Title: Homo sapiens BRPF1 Peregrin

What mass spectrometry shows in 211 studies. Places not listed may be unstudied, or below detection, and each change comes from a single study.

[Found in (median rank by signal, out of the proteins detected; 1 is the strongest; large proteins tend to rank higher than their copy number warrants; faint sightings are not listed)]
urinary bladder [#250 of 1600 (1 study)]
Flp-In T-REx 293 cells [#2000 of 8300 (1 study)]
trophectoderm-like cells [#2400 of 8600 (1 study)]
D283 Med cells [#2600 of 9600 (1 study)]
KBM-7 cells [#2300 of 7500 (1 study)]
JJN-3 cells [#2500 of 8400 (1 study)]
NCI-H929 cells [#2600 of 8500 (1 study)]
PEO1 cells [#2300 of 6300 (1 study)]
CD4+ T cells [#2600 of 7700 (1 study)]
OCI-Ly1 cells [#2700 of 7900 (1 study)]
NCI-H292 cells [#2300 of 6000 (1 study)]
MEL202 R625G-DEG cells [#2700 of 7900 (1 study)]
HEK293T cells (Homo sapiens with Severe acute respiratory syndrome coronavirus 2) [#2300 of 5200 (1 study)]
OV231 cells [#2900 of 7200 (1 study)]
hESC-derived organoids [#2900 of 7200 (1 study)]
T-ALL cells [#3000 of 7500 (1 study)]
ARPE-19 cells [#2800 of 6600 (2 studies, 940 to 4700)]
HaCaT cells (Homo sapiens with Human alphaherpesvirus 1) [#2900 of 6600 (1 study)]
PANC-1 cells [#3100 of 7600 (2 studies, 2700 to 3400)]
TEX cells [#2900 of 6800 (1 study)]
KG-1 cells [#2800 of 6000 (1 study)]
OVCAR-8 cells [#3000 of 6600 (1 study)]
NB4 cells [#2900 of 6000 (1 study)]
PLB-985 cells [#2900 of 5900 (1 study)]
KG-1a cells [#3000 of 6000 (1 study)]
iPSC-derived neural cells [#3500 of 8300 (1 study)]
U937 cells [#3300 of 7300 (1 study)]
cervical squamous cell carcinoma cells [#3300 of 6300 (1 study)]
LS180 cells [#4400 of 11000 (1 study)]
MIA PaCa-2 cells [#3900 of 8600 (1 study)]
lymphoma cell lines [#4100 of 9100 (1 study)]
Mono-Mac-6 cells [#3300 of 6000 (1 study)]
THP-1 cells [#3400 of 6100 (4 studies, 2800 to 4400)]
OCI-AML2 cells [#3200 of 5200 (2 studies, 2500 to 3800)]
LM2 cells [#3700 of 7100 (1 study)]
BT-20 cells [#3900 of 8100 (1 study)]
Flp-In 293 cells [#3800 of 7700 (1 study)]
Kasumi-1 cells [#3200 of 5200 (2 studies, 2300 to 4000)]
PL-21 cells [#3300 of 5700 (1 study)]
CD4+CCR6+ T cells [#3100 of 5000 (1 study)]
SIG-M5 cells [#3400 of 5800 (1 study)]
HEK293T cells [#3800 of 7300 (16 studies, middle half 2900 to 4800)]
K562 cells [#3700 of 7100 (9 studies, middle half 3600 to 4500)]
CD34+ hematopoietic stem/progenitor cells [#3700 of 7000 (1 study)]
HEK293 cells [#3800 of 7200 (18 studies, middle half 3500 to 4300)]
HL-60 cells [#3400 of 5700 (1 study)]
naive T cells [#3300 of 5400 (1 study)]
pancreatic cancer cells [#3600 of 6300 (1 study)]
TIG-3 cells [#3700 of 6700 (1 study)]
A549 cells (Homo sapiens with Influenza A virus) [#4200 of 8600 (1 study)]
embryoid bodies [#3800 of 7200 (1 study)]
proximal tubular epithelial cells [#3600 of 6400 (1 study)]
RS4;11 cells [#3500 of 5800 (1 study)]
KM12 cells [#3800 of 6700 (1 study)]
OCI-AML5 cells [#3500 of 5900 (1 study)]
peripheral blood leukemia cells [#3500 of 5800 (1 study)]
cancer cell lines [#3900 of 7300 (1 study)]
K029A cells [#3700 of 6300 (1 study)]
OVCAR-3 cells [#4400 of 8700 (2 studies, 3000 to 5700)]
RC-K8 cells [#4100 of 7800 (1 study)]
ML-2 cells [#3600 of 5800 (1 study)]
SET-2 cells [#3600 of 5900 (1 study)]
EOL-1 cells [#3600 of 5900 (1 study)]
SK-MEL-28 cells [#4900 of 11000 (1 study)]
MOLM-13 cells [#4200 of 7600 (2 studies, 3100 to 5300)]
RKO cells [#4000 of 7100 (4 studies, 2700 to 4800)]
iPSC-derived neuronal cells [#4200 of 7600 (1 study)]
SW1463 cells [#4500 of 8600 (1 study)]
N/TERT-1 keratinocytes [#4000 of 6900 (1 study)]
MM.1S cells [#4000 of 7000 (3 studies, 4000 to 4500)]
T-REx-293 cells [#4600 of 8900 (1 study)]
T24 cells [#4300 of 7700 (2 studies, 2900 to 5800)]
Merkel cell carcinoma xenograft tumor (Homo sapiens with Mus musculus) [#5100 of 11000 (1 study)]
Huh7 cells (Homo sapiens with MERS coronavirus) [#4100 of 6900 (1 study)]
KM12SM cells [#4000 of 6700 (1 study)]
SH-SY5Y cells [#4600 of 8700 (7 studies, 2600 to 5300)]
HEL92.1.7 cells [#3800 of 5800 (1 study)]
ME-1 cells [#3800 of 5800 (1 study)]
Jurkat cells [#4400 of 8100 (4 studies, 2800 to 4700)]
OCI-AML3 cells [#3900 of 6000 (1 study)]
MDA-MB-231 cells [#4500 of 7900 (2 studies, 2900 to 6100)]
OV81.2 cells [#4300 of 7200 (1 study)]
1321N1 cells [#5300 of 11000 (1 study)]
SEM cells [#4600 of 8100 (1 study)]
THP-1 macrophages [#4300 of 7100 (1 study)]
Huh7 cells (Homo sapiens with SARS coronavirus) [#4100 of 6500 (1 study)]
THP-1 macrophages (Homo sapiens with Vaccinia virus) [#4400 of 7200 (1 study)]
fibroblasts [#4500 of 7500 (2 studies, 4300 to 4600)]
A549-ACE2 cells (Homo sapiens with Severe acute respiratory syndrome coronavirus 2) [#4100 of 6300 (1 study)]
HaCaT cells [#4700 of 8100 (2 studies, 2900 to 6400)]
urothelial cells (Homo sapiens with BK polyomavirus) [#4500 of 7500 (1 study)]
iPSC-derived cardiomyocytes [#5400 of 11000 (1 study)]
peripheral blood mononuclear cells [#4100 of 6100 (2 studies, 3900 to 4200)]
U2OS cells [#4600 of 7800 (4 studies, 3800 to 6000)]
MCF7 and T47D cells [#4500 of 7400 (1 study)]
293T cells [#4500 of 7600 (1 study)]
LPS141 cells [#4700 of 8200 (1 study)]
urothelial cells [#4500 of 7500 (1 study)]
A549 cells [#4700 of 8200 (2 studies, 4200 to 5200)]
MCF7 cells [#4600 of 7800 (7 studies, 2600 to 5700)]
prostate cancer cells [#5100 of 9600 (1 study)]
SNU-C5 cells (Homo sapiens with Escherichia coli) [#5000 of 9100 (1 study)]
SD-1 cells [#4000 of 5700 (1 study)]
HT-29 cells [#4800 of 8300 (2 studies, 4200 to 5400)]
HCT116 cells [#4900 of 8500 (6 studies, 2800 to 5600)]
293T cells (Homo sapiens with Severe acute respiratory syndrome coronavirus 2) [#4600 of 7600 (1 study)]
Huh7 cells [#4600 of 7600 (5 studies, 3600 to 5100)]
MEG-01 cells [#4600 of 7400 (1 study)]
HMC3 cells [#4800 of 8100 (2 studies, 4000 to 5600)]
OPM-2 cells [#4800 of 8100 (1 study)]
MM6 cells [#4100 of 5900 (1 study)]
SW620 cells [#4400 of 6800 (1 study)]
LP-1 cells [#4800 of 8100 (1 study)]
SNU-C5 cells [#4800 of 8000 (1 study)]
SK-MEL-147 cells [#4800 of 8000 (1 study)]
NB1 cells [#4900 of 8300 (2 studies, 4000 to 5800)]
AML cells [#4200 of 6000 (1 study)]
MAST109 cells [#5100 of 8700 (1 study)]
Huh7 cells (Homo sapiens with Severe acute respiratory syndrome coronavirus 2) [#4700 of 7600 (1 study)]
fibroblasts (Homo sapiens with Murine respirovirus) [#4700 of 7300 (1 study)]
A549-ACE2 cells [#4300 of 6300 (1 study)]
mobilized peripheral blood CD34+ cells [#5000 of 8300 (1 study)]
A375 cells [#5000 of 8500 (2 studies, 4500 to 5500)]
HT-1080 cells [#5000 of 8200 (1 study)]
iPSC-derived microglia [#4500 of 6700 (2 studies, 4400 to 4600)]
BE(2)-C cells [#4800 of 7400 (1 study)]
BLM cells [#4900 of 7700 (1 study)]
SW480 cells [#4700 of 6900 (1 study)]
induced pluripotent stem cells [#4900 of 7800 (6 studies, 4200 to 5300)]
NCI-H660 cells [#5500 of 9500 (1 study)]
embryonic stem cells [#5400 of 9300 (2 studies, 4900 to 5900)]
hTERT RPE-1 cells [#4700 of 7100 (1 study)]
KYSE-270 cells [#5100 of 8300 (1 study)]
HAP1 cells [#4800 of 7400 (6 studies, 4500 to 6200)]
induced neurons [#4900 of 7600 (3 studies, 3800 to 6000)]
renal proximal tubular epithelial cells (Homo sapiens with BK polyomavirus) [#4900 of 7500 (1 study)]
HFFF-TERT fibroblasts (Homo sapiens with Human betaherpesvirus 5) [#5000 of 7800 (1 study)]
KCNR cells [#5300 of 8700 (1 study)]
renal proximal tubular epithelial cells [#5000 of 7500 (1 study)]
iPSC-derived cardiac cells [#4800 of 6800 (1 study)]
BT-549 cells [#5000 of 7500 (1 study)]
SK-MEL-2 cells [#5300 of 8000 (1 study)]
HepG2 cells [#5300 of 8200 (5 studies, 5100 to 5900)]
iPSC-derived neurons [#5300 of 8100 (2 studies, 5100 to 5500)]
foreskin fibroblasts [#5000 of 7200 (1 study)]
iPSC-derived retinal pigment epithelium [#5100 of 7600 (1 study)]
MDA-MB-468 cells [#6100 of 11000 (1 study)]
medulloblastoma [#5400 of 8200 (1 study)]
PC-3 cells [#5200 of 7600 (3 studies, 4900 to 5900)]
H441 cells [#5200 of 7600 (1 study)]
medulloblastoma tumor [#5400 of 8300 (1 study)]
Mast97 cells [#5600 of 8700 (1 study)]
PSN1 cells [#5800 of 8900 (1 study)]

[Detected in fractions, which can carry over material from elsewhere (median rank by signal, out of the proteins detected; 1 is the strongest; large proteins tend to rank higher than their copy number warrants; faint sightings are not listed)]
Huh7 cells, nucleus [#570 of 4200 (1 study)]
U2OS cells, chromatin [#890 of 3100 (1 study)]

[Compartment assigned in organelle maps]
nucleus [NCI-H2009 cells, NCI-H727 cells, HEK293 cells]
chromatin [U2OS cells]
nucleus, including nucleolus [HCC827 cells, NCI-H322 cells]

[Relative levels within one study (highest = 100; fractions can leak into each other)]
HCC2157 cells 100, HCC1599 cells 66, MDA-MB-453 cells 30, SUM185PE cells 27, down to MDA-MB-468 cells 19
RKO cells 100, induced pluripotent stem cells 71, HT-29 cells 51
KG-1 cells 100, THP-1 cells 98, NB4 cells 92, KG-1a cells 88, down to MV4-11 cells 30
HEK293T cells 100, HCT116 cells 62, U2OS cells 58, RPE1 cells 44
fractions of neural stem cells: nucleus 100, whole 50, cytosol 41

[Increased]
day 25 vs day 0 of differentiation — human cerebral organoids derived from stem cells — 2.1x (n=4)
invasive carcinoma vs FOXJ1-negative epithelium — laser-microdissected epithelial cells from human fallopian tube lesions and high-grade serous carcinoma — 1.6x (n=6)
indisulam (24 h) vs DMSO — human HCT116 cells — 2x (n=6)
chronic heat stress 39 °C for 1 day vs 37 °C, wild type — human HEK293T cells — 1.8x (n=3)
narciclasine (24 h) vs DMSO — human HMC3 microglial cells — 1.6x (n=3)
Torin2 (24 h) vs DMSO — human HMC3 microglial cells — 1.9x (n=3)
day 1 vs day 0 of neuronal differentiation — H9 human embryonic stem cells differentiating into induced neurons by NGN2 induction — 1.5x (n=2)
iPSC 201B7 vs parental dermal fibroblasts — human induced pluripotent stem cells 201B7 vs human dermal fibroblasts HDF1388 in culture — quantified only in iPSC (n=3)
day 3 of neuronal differentiation vs undifferentiated iPSCs — human KOLF2.1J iPSCs differentiated into neurons in culture — 1.9x (n=5)
day 7 of neuronal differentiation vs undifferentiated iPSCs — human KOLF2.1J iPSCs differentiated into neurons in culture — 2x (n=5)
day 5 vs day 3 of doxycycline-induced NGN3 differentiation — human NGN3-inducible iPSC-derived neurons (NGN3m line) differentiated in culture — quantified only in Day 5 (n=3)
day 7 of differentiation vs day 0 iPSCs — human Ff-I01 iPSCs differentiated into hepatocyte-like cells in 2D culture — 1.9x (n=3)
day 9 of differentiation vs day 0 iPSCs — human Ff-I01 iPSCs differentiated into hepatocyte-like cells in 2D culture — 1.7x (n=3)
day 11 of differentiation vs day 0 iPSCs — human Ff-I01 iPSCs differentiated into hepatocyte-like cells in 2D culture — 1.6x (n=3)
5 uM brequinar (24 h) vs DMSO — human PaTu-8988T pancreatic cancer cells — 1.4x (n=3)
differentiated vs undifferentiated, wild type — human SH-SY5Y neuroblastoma cells — 2.1x (n=3)
DON vs untreated — human U1 promonocytic cells latently infected with HIV-1 — 1.4x (n=3)
DON plus prostratin vs untreated — human U1 promonocytic cells latently infected with HIV-1 — 1.4x (n=3)

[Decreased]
bleomycin (60 ug/mL, 72 h) vs DMSO control — human A549 lung adenocarcinoma cells — 1.5x (n=5)
EBV infection (4 days) vs uninfected — primary B cells isolated from human peripheral blood and cultured — 1.6x (n=3)
EBV infection (7 days) vs uninfected — primary B cells isolated from human peripheral blood and cultured — 1.8x (n=3)
EBV infection (14 days) vs uninfected — primary B cells isolated from human peripheral blood and cultured — 1.8x (n=3)
EBV infection (28 days) vs uninfected — primary B cells isolated from human peripheral blood and cultured — 1.9x (n=3)
14 days on 2D polystyrene vs day 0 — CD34-positive hematopoietic stem cells from mobilized peripheral blood of healthy donors, expanded in vitro — 2.2x (n=4)
14 days on 3D PDMS scaffolds vs day 0 — CD34-positive hematopoietic stem cells from mobilized peripheral blood of healthy donors, expanded in vitro — 1.8x (n=4)
Inflachromene (5 days) vs untreated — proliferative early-passage human IMR90 lung fibroblasts — 2.1x (n=3)
palbociclib (7 days) vs DMSO, in serum-containing medium — human MDA-MB-231 breast cancer cells — 1.8x (n=2)
palbociclib (7 days) vs DMSO, serum-free medium for the last 24 h — human MDA-MB-231 breast cancer cells — 1.6x (n=3)
100 nM crenolanib vs DMSO control — human MOLM-14 acute myeloid leukemia cells — 1.3x (n=3)
day 3 vs day 0 of neuronal induction, 2D culture — human ReNcell neural stem cells differentiated into neurons — 1.5x (n=2)
day 8 vs day 0 of neuronal induction, 2D culture — human ReNcell neural stem cells differentiated into neurons — 2.1x (n=2)
day 18 vs day 0 of neuronal induction, 2D culture — human ReNcell neural stem cells differentiated into neurons — 3.1x (n=2)
12 h after enzymatic dissociation vs undissociated monolayer — human induced pluripotent stem cell-derived retinal pigment epithelium monolayers — 1.8x (n=3)
FT671 vs DMSO, undifferentiated — human SH-SY5Y neuroblastoma cells — 2x (n=3)

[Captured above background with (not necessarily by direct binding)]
GFP-ELOF1 pull-down vs GFP alone, after UV — GFP pull-downs from chromatin-enriched fractions of human cells — quantified only in ELOF1 UV (n=4)
mutant GFP-ELOF1 pull-down vs GFP alone, untreated — GFP pull-downs from chromatin-enriched fractions of human cells — quantified only in ELOF1 mutant (n=4)
mutant GFP-ELOF1 pull-down vs GFP alone, after UV — GFP pull-downs from chromatin-enriched fractions of human cells — quantified only in ELOF1 mutant UV (n=4)
ZBTB11-GFP pull-down vs GFP alone — anti-GFP chromatin pull-downs from human HEK293T cells with doxycycline-induced GFP-tagged protein — quantified only in ZBTB11-GFP (n=2)
NS5 BioID vs negative control — BioID proximity-labelled proteins from human T-REx HEK293 cells — 11x (n=4)

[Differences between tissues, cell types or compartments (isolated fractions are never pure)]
nucleus vs cytosol, resting cells — Homo sapiens CD4+ T cells — 8.3x higher (n=3)
cultured fibroblasts vs cultured keratinocytes — Homo sapiens — 3.8x higher (n=5)
nuclear vs cytoplasmic fraction, mock-infected — Homo sapiens foreskin fibroblasts — quantified only in Nucleus mock (n=3)
nuclear fraction vs cytoplasmic fraction — Homo sapiens HEK293F cells — quantified only in nucleus input (n=4)
microsomes vs cell lysate — human HEK293T cells expressing cleavable epitope-tagged REEP5 — 1.6x higher (n=3)
HT-29 cells vs iPSCs — Homo sapiens — 1.4x lower (n=3)
nucleus vs whole cell input — human neural stem cells — 2x higher (n=4)
nucleus vs cytosol — human neural stem cells — 2.5x higher (n=4)
RKO cells vs iPSCs — Homo sapiens — 1.4x higher (n=3)

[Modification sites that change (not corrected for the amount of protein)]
K800 acetylation (P55201): KANSL2 knockout vs wild type — human JJN3 multiple myeloma cells — 1.4x higher (n=4)
K896 acetylation (P55201): MS-275 (3 µM, 6 h) vs untreated — human HAP1 cells — 1.4x higher (n=3)
K896 acetylation (P55201): MS-275 (3 µM, 24 h) vs untreated — human HAP1 cells — 2.3x higher (n=3)
K896 acetylation (P55201): HDAC2 knockout with catalytically inactive HDAC2 vs wild type — human HAP1 cells — 2.3x higher (n=3)
S238 phosphorylation (P55201): 10% serum (10 min) vs untreated — human MIA PaCa-2 cells — 3.6x lower (n=4)
S77 phosphorylation (P55201): 10% serum (10 min) vs untreated — human BT-474 cells — 21x higher (n=4)
S844 phosphorylation (P55201): cisplatin for 24 h vs untreated, V5 control cells — human OVCAR5 ovarian cancer cells — 2.4x lower (n=4)
S844 phosphorylation (P55201): cisplatin for 24 h vs untreated, V5-CT45 cells — human OVCAR5 ovarian cancer cells — 4.3x lower (n=4)
S860 phosphorylation (P55201): activation for 6 h vs unstimulated — human Jurkat T cells — 2.1x higher (n=3)
S865 and/or S866 and/or S867 phosphorylation (P55201): vvDD-IL2 vaccinia virus infection vs mock — human PANC-1 pancreatic carcinoma cells — 1.3x higher (n=4)
S922 phosphorylation (P55201): 10% serum (10 min) vs untreated — human DLD-1 cells — 2x lower (n=4)
S922 phosphorylation (P55201): 10% serum (10 min) vs untreated — human HaCaT cells — 5.2x lower (n=4)
S922 phosphorylation (P55201): 10% serum (10 min) vs untreated — human ML-1 cells — 1.9x lower (n=4)
T145 phosphorylation (P55201): 30 min anti-IgM stimulation vs unstimulated, both with DMSO solvent — human BL-2 Burkitt lymphoma cells — 1.6x lower (n=2)
T145 phosphorylation (P55201): MRTX1257 (24 h) vs DMSO — human NCI-H358 lung cancer cells — 1.8x lower (n=4)
T145 phosphorylation (P55201): MRTX1257 (24 h) vs DMSO — human MIA PaCa-2 pancreatic cancer cells — 1.4x lower (n=4)
T145 phosphorylation (P55201): vvDD-IL2 vaccinia virus infection vs mock — human PANC-1 pancreatic carcinoma cells — 1.6x lower (n=4)
T881 phosphorylation (P55201): 10% serum (10 min) vs untreated — human HaCaT cells — 13x higher (n=4)